## Stra8 (Stimulated by retinoic acid gene 8 protein), Mus musculus

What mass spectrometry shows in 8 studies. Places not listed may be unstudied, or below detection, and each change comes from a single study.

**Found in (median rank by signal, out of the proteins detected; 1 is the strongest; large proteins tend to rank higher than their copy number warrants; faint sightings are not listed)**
* spermatocytes: no. 1200 of 7000 (1 study)
* embryonic stem cells: no. 4500 of 7700 (2 studies, 3800 to 5100)
* testis: no. 5000 of 9600 (2 studies, 4100 to 5900)

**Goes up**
* retinoic acid (36 h) vs untreated — in vitro cultured undifferentiated spermatogonia from mouse testis — 3× (n=3)

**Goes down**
* zygotene vs leptotene spermatocytes — sorted male germ cells from mouse testis — 21× (n=3)
* early pachytene vs zygotene spermatocytes — sorted male germ cells from mouse testis — 35× (n=3)

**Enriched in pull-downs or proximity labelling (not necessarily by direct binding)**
* biotin-labelled p300 proximity pull-down vs no-biotin control — streptavidin pull-downs from mouse embryonic stem cells expressing a p300 proximity-labelling fusion — quantified only in Plus biotin (n=6)

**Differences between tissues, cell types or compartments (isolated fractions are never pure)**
* lung vs liver — Mus musculus membranes — 18× lower (n=3)